Stx7 (Syntaxin-7) in Mus musculus [O70439] (entries 1 to 218 of 436)

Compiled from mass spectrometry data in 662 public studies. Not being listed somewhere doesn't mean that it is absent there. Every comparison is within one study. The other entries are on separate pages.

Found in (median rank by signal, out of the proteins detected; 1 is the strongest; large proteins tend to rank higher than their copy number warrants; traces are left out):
- peritoneal macrophages; #330 of 6800 (1 study)
- splenic red pulp macrophages; #330 of 6400 (1 study)
- hepatoma cells; #400 of 8600 (1 study)
- microglia; #360 of 5600 (10 studies, middle half 260 to 620)
- mast cells; #390 of 6600 (1 study)
- cultured microglia; #440 of 7000 (1 study)
- macrophages; #440 of 5500 (2 studies, 380 to 510)
- peritoneal exudate cells; #420 of 4700 (1 study)
- spinal cord macrophages; #670 of 8400 (1 study)
- kidney abscess (Mus musculus with Staphylococcus aureus); #400 of 2100 (1 study)
- astrocytes; #730 of 6800 (2 studies, 710 to 740)
- intestinal epithelial cells; #780 of 7300 (1 study)
- nucleus pulposus; #630 of 4300 (1 study)
- renal proximal tubule cells; #460 of 2000 (1 study)
- peritoneal mast cells; #720 of 4700 (1 study)
- MutuDC cells; #860 of 6400 (1 study)
- bone marrow-derived macrophages; #660 of 3600 (13 studies, middle half 520 to 1100)
- cortical neurons; #770 of 4900 (9 studies, middle half 590 to 1900)
- abscess interface (Mus musculus with Staphylococcus aureus); #530 of 2200 (1 study)
- Hoxb8-derived macrophages; #740 of 4300 (1 study)
- cecal submucosal edema; #520 of 2100 (1 study)
- gonadal adipose tissue; #920 of 6400 (1 study)
- cultured hippocampal neurons; #770 of 4400 (1 study)
- subcutaneous white adipose tissue; #910 of 6100 (3 studies, 880 to 1000)
- bone marrow inflammatory monocytes; #960 of 6700 (1 study)
- dorsal root ganglion macrophages; #500 of 1900 (1 study)
- large intestine; #1000 of 7300 (1 study)
- bone marrow; #930 of 6200 (3 studies, 860 to 1500)
- GT1-7 cells; #730 of 3700 (1 study)
- bone marrow-derived dendritic cells; #640 of 2900 (2 studies, 580 to 710)
- cortical thymic epithelial cells; #650 of 2900 (1 study)
- bone marrow-derived dendritic cells (Mus musculus with Murine coronavirus); #610 of 2600 (1 study)
- mini-oocytes; #950 of 6000 (1 study)
- cancer-associated fibroblasts; #920 of 5500 (1 study)
- cortical GFP-negative cells; #780 of 3900 (2 studies, 650 to 910)
- hippocampal neurons; #1100 of 7300 (2 studies, 800 to 1300)
- inhibitory forebrain neurons; #770 of 3800 (1 study)
- intestinal crypts; #780 of 3800 (2 studies, 690 to 870)
- gonadal white adipocytes; #1200 of 7600 (1 study)
- kidney tubules; #1000 of 6100 (2 studies, 1000 to 1100)
- alveolar macrophages; #850 of 4000 (1 study)
- dorsal root ganglion; #1200 of 7900 (3 studies, 950 to 2500)
- J774A.1 cells; #1000 of 5900 (1 study)
- pancreatic cancer cells; #1200 of 7100 (1 study)
- glomeruli; #1400 of 9700 (1 study)
- RAW264.7 cells; #980 of 5100 (4 studies, 650 to 1500)
- frontal cortex; #1000 of 5400 (2 studies, 790 to 1300)
- bone marrow-derived macrophages (Mus musculus with Mycobacterium avium); #650 of 2100 (1 study)
- B cells; #1100 of 6000 (3 studies, 1100 to 3400)
- Hepa 1-6 cells; #1100 of 6100 (2 studies, 780 to 1500)
- kidney cortex; #610 of 1700 (2 studies, 560 to 660)
- liver endothelial cells; #950 of 4100 (1 study)
- lung; #1100 of 5000 (21 studies, middle half 610 to 1300)
- monocytic MDSCs; #640 of 1900 (1 study)
- visceral adipose tissue; #1200 of 6300 (2 studies, 850 to 1500)
- intestine; #1300 of 7600 (3 studies, 810 to 1600)
- pancreatic islets; #1100 of 5900 (5 studies, 380 to 1400)
- spleen; #1200 of 6300 (12 studies, middle half 890 to 1500)
- brain endothelial cells; #990 of 4300 (5 studies, 740 to 1300)
- saliva; #800 of 2700 (1 study)
- stomach; #1400 of 7700 (3 studies, 1000 to 2800)
- blood myeloid cells; #1200 of 6000 (1 study)
- lung adenocarcinoma cells; #1200 of 5500 (1 study)
- lung neutrophils; #980 of 4000 (2 studies, 960 to 1000)
- sciatic nerve; #1200 of 6400 (5 studies, 1000 to 1900)
- spleen B cells; #1200 of 5900 (2 studies)
- primary neurons; #1600 of 9200 (1 study)
- kidney; #1200 of 5100 (24 studies, middle half 830 to 1500)
- BV-2 cells; #1300 of 6000 (5 studies, 1100 to 3100)
- mixed forebrain culture; #950 of 3300 (1 study)
- synovial fluid cells; #920 of 3100 (1 study)
- subcutaneous adipose tissue; #1300 of 6200 (2 studies, 1100 to 1600)
- kidney glomerulus; #1600 of 8800 (1 study)
- aortic arch; #700 of 1700 (1 study)
- epididymal white adipose tissue; #1200 of 4800 (5 studies, 970 to 2600)
- forebrain excitatory neurons; #1200 of 4700 (1 study)
- preosteoclasts; #1300 of 5600 (1 study)
- embryonic cerebral cortex; #1400 of 6200 (2 studies, 1300 to 1400)
- dentate gyrus; #1100 of 3800 (2 studies, 390 to 1800)
- osteoclasts; #1000 of 3400 (1 study)
- B16 cells; #1300 of 5600 (1 study)
- small intestine; #1400 of 6000 (2 studies, 1100 to 1700)
- MEF cells; #1300 of 5100 (1 study)
- femur; #1400 of 6200 (1 study)
- AML cells; #1400 of 5600 (1 study)
- submandibular gland; #1100 of 3900 (1 study)
- glomerulus; #1200 of 4200 (5 studies, 900 to 1800)
- prefrontal cortex; #1400 of 5600 (4 studies, 1200 to 1600)
- olfactory bulb; #1100 of 3600 (3 studies, 1100 to 1400)
- striatum; #1400 of 5700 (7 studies, 1000 to 3400)
- Hoxb8-derived neutrophils; #1200 of 3900 (1 study)
- calvarial osteoblasts; #1300 of 4800 (1 study)
- activated B cells; #1700 of 7800 (2 studies)
- Neuro-2a cells; #1600 of 6900 (3 studies, 1100 to 2600)
- pulmonary artery smooth muscle cells; #910 of 2200 (1 study)
- KPK cells; #1200 of 3700 (1 study)
- small intestine epithelium; #1300 of 4200 (2 studies, 1200 to 1300)
- adipose tissue; #1600 of 6500 (1 study)
- liver sinusoidal endothelial cells; #1600 of 6500 (1 study)
- cerebral cortex; #1400 of 5000 (13 studies, middle half 1100 to 1600)
- granulosa cells; #1100 of 3200 (1 study)
- cortical cultures; #1000 of 2700 (2 studies, 480 to 1600)
- AML12 cells; #1300 of 4100 (3 studies, 1200 to 1500)
- hepatocytes; #1600 of 6600 (3 studies, 690 to 4000)
- lung tumor; #1400 of 5000 (2 studies, 990 to 1800)
- colon epithelial cells; #1400 of 4700 (5 studies, 1200 to 4100)
- spinal cord; #1200 of 3400 (4 studies, 1100 to 1500)
- brainstem; #1400 of 5000 (2 studies, 1100 to 1700)
- marginal zone B cells; #1400 of 4900 (1 study)
- aorta; #1300 of 4000 (4 studies, 1000 to 1600)
- splenic marginal zone B cells; #1400 of 4900 (1 study)
- hypothalamus; #1300 of 3900 (9 studies, middle half 1200 to 1300)
- nucleus accumbens; #1200 of 3400 (2 studies, 1000 to 1400)
- forebrain; #1400 of 4700 (2 studies, 1200 to 1600)
- pelvis; #1600 of 6100 (1 study)
- forearm bone; #1700 of 6400 (1 study)
- cortical neurons (Mus musculus with West Nile virus); #1500 of 4800 (1 study)
- retina; #1400 of 4500 (9 studies, middle half 1300 to 2100)
- sublingual gland; #1300 of 3900 (1 study)
- right atrium; #1600 of 5500 (2 studies, 1500 to 1700)
- BMA3.1A7 cells; #1600 of 5500 (1 study)
- sperm; #1400 of 4200 (3 studies, 1100 to 1900)
- hippocampus; #1400 of 4300 (41 studies, middle half 1000 to 1700)
- spinal cord stem cell cultures; #1500 of 4900 (1 study)
- soleus muscle; #1500 of 4800 (5 studies, 820 to 3000)
- bone marrow monocytes; #1400 of 4100 (1 study)
- left atrium; #1600 of 5300 (2 studies, 1500 to 1700)
- Paneth cells (Mus musculus with Salmonella enterica); #1500 of 4600 (1 study)
- ventral tegmental area; #1300 of 3200 (1 study)
- glomerular endothelial cells; #1400 of 4000 (1 study)
- cerebellum; #1500 of 4500 (10 studies, middle half 1200 to 1700)
- brain; #1500 of 4700 (42 studies, middle half 1200 to 1900)
- Paneth cells; #1500 of 4600 (1 study)
- immortalized bone marrow-derived macrophages; #1500 of 4400 (5 studies, 660 to 2200)
- oocytes; #1500 of 4700 (2 studies, 1400 to 1700)
- thoracic aorta; #2000 of 7900 (1 study)
- C2C12 cells; #1800 of 6100 (2 studies, 1400 to 2100)
- blood basophils; #1400 of 3700 (1 study)
- jejunum; #1700 of 5400 (3 studies, 1500 to 3000)
- embryonic fibroblasts; #1700 of 5300 (24 studies, middle half 1400 to 2300)
- thalamus; #1600 of 5200 (2 studies, 1000 to 2300)
- gastric epithelial cells; #1500 of 4400 (1 study)
- bEnd.3 cells; #1700 of 5300 (2 studies, 1400 to 2000)
- circle of Willis; #1500 of 4000 (1 study)
- tenocytes; #1800 of 6200 (1 study)
- hippocampal CA pyramidal cell layer; #1400 of 3800 (1 study)
- pancreatic cancer organoids; #1700 of 5100 (1 study)
- pancreas; #2000 of 7400 (2 studies, 1700 to 2400)
- heart; #1600 of 4400 (24 studies, middle half 1300 to 2100)
- KP-1 cells; #1400 of 3600 (1 study)
- bone marrow neutrophils; #1500 of 4000 (3 studies, 410 to 1600)
- Purkinje cells; #1200 of 2600 (1 study)
- cortex; #1600 of 4200 (3 studies, 800 to 1700)
- colon epithelium (Mus musculus with Citrobacter rodentium); #1900 of 6300 (1 study)
- heart left ventricle; #1700 of 4700 (2 studies, 1600 to 1700)
- right ventricle; #1700 of 4900 (3 studies, 1600 to 1800)
- thymus; #2200 of 7800 (3 studies, 1000 to 3200)
- left ventricle; #1700 of 4900 (4 studies, 1400 to 1800)
- primary hepatocytes; #1700 of 4900 (2 studies, 1200 to 2200)
- cortico-hippocampal neurons; #1500 of 3800 (1 study)
- pericytes; #1800 of 5000 (1 study)
- lung fibroblasts; #2100 of 7100 (1 study)
- cortical cultures (Mus musculus with Human alphaherpesvirus 1); #1600 of 4100 (1 study)
- colon; #1600 of 3900 (9 studies, middle half 1500 to 2000)
- corpus callosum; #1800 of 5100 (2 studies, 1400 to 2300)
- C2C12 myotubes; #1600 of 3700 (4 studies, 1100 to 2100)
- paw skin; #2200 of 6900 (2 studies, 2000 to 2300)
- γδT17 cells; #2000 of 6100 (1 study)
- skin fibroblasts; #1900 of 5400 (1 study)
- mIMCD-3 cells; #1900 of 5100 (2 studies, 1200 to 2500)
- IMG microglial cells; #2300 of 7700 (2 studies, 1900 to 2700)
- spinal cord neural stem cells; #1900 of 5400 (1 study)
- lens fiber cells; #1300 of 2300 (1 study)
- brown adipose tissue; #2000 of 5300 (7 studies, 1300 to 2600)
- intestinal organoids; #1800 of 4600 (3 studies, 1500 to 2500)
- neural stem cells; #2200 of 6500 (2 studies, 2100 to 2300)
- mesangial cells; #1600 of 3500 (1 study)
- muscle; #1600 of 3500 (1 study)
- cytotoxic T cells; #2200 of 6600 (5 studies, 1600 to 3800)
- immortalized macrophages; #1600 of 3400 (2 studies, 890 to 2400)
- leukemia stem cells; #2200 of 6100 (2 studies, 1000 to 3400)
- reticulocytes; #1300 of 2000 (1 study)
- calvaria; #1900 of 4600 (1 study)
- natural killer cells; #1900 of 4600 (1 study)
- podocytes; #2100 of 5500 (2 studies, 1500 to 2700)
- neuroblastoma tumor; #2600 of 8200 (2 studies, 2400 to 2800)
- RIL-175 cells; #1300 of 1900 (1 study)
- cardiac outflow tract; #2300 of 6200 (1 study)
- lymph node fibroblastic reticular cells; #1500 of 2800 (1 study)
- morula; #2000 of 4300 (2 studies, 1100 to 2900)
- full-grown oocytes; #1800 of 3800 (2 studies, 1600 to 2000)
- B16-F10 cells; #2600 of 7400 (1 study)
- cerebrospinal fluid; #1500 of 2500 (2 studies)
- embryo; #2300 of 5700 (1 study)
- medial prefrontal cortex; #1500 of 2400 (1 study)
- RAW264.7 cells (Mus musculus with Streptococcus suis); #1600 of 2800 (1 study)
- motor cortex; #1400 of 2100 (1 study)
- bone marrow pro/pre-B cells; #2000 of 4200 (1 study)
- NIH-3T3 cells; #2300 of 5700 (5 studies, 1800 to 3100)
- T cells; #2300 of 5700 (2 studies, 1700 to 3000)
- primary myoblasts; #2200 of 5000 (2 studies, 2100 to 2400)
- naive CD4+ T cells; #2000 of 4200 (2 studies, 1700 to 2400)
- blastocyst; #2100 of 4400 (3 studies, 2000 to 2300)
- cecum; #2100 of 4200 (1 study)
- kidney medullary cells; #2100 of 4200 (1 study)
- late 2-cell embryo; #2300 of 5200 (2 studies, 2300 to 2400)
- testis; #2400 of 5500 (8 studies, middle half 1700 to 3200)
- liver; #2400 of 5500 (59 studies, middle half 2000 to 2900)
- 3T3-L1 adipocytes; #1800 of 3000 (1 study)
- dentate gyrus granule cell layer; #2000 of 3700 (1 study)
- small cell lung cancer cells; #2500 of 5700 (1 study)
- skin; #2400 of 5500 (2 studies, 1400 to 3500)
- alveolar type 2 cells; #2000 of 3700 (1 study)
- iKras PDAC cells; #2400 of 5100 (1 study)
- fibroblasts; #2700 of 6400 (2 studies, 2600 to 2700)
- superior mesenteric artery; #1600 of 2400 (1 study)
- neural retina; #2600 of 6200 (2 studies, 2300 to 3000)
- skeletal muscle; #2200 of 4200 (6 studies, 1600 to 2500)